**Oryza sativa Os04g0103200, Eukaryotic translation initiation factor 3 subunit M**

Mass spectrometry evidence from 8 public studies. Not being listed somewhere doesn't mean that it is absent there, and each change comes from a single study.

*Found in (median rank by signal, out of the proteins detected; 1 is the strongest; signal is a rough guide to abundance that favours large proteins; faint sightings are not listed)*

- seed | no. 620 of 6000 (1 study)
- shoot | no. 610 of 4300 (1 study)
- shoot (Oryza sativa with Rhizoctonia solani) | no. 620 of 4300 (1 study)
- leaf | no. 1500 of 7700 (4 studies, 1100 to 5300)
- cultured cells | no. 910 of 1900 (1 study)
- seedling | no. 2600 of 4200 (1 study)

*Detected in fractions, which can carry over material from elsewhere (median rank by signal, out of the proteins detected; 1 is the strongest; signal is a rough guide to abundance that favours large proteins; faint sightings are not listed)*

- leaf, plasma membrane | no. 330 of 2000 (1 study)
- shoot, extracellular vesicles (Oryza sativa with Rhizoctonia solani) | no. 650 of 3300 (1 study)
- shoot, extracellular vesicles | no. 720 of 3900 (1 study)

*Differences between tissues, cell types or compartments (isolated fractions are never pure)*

- seed vs leaf, in Oryza sativa: 2.3-fold higher (n=3)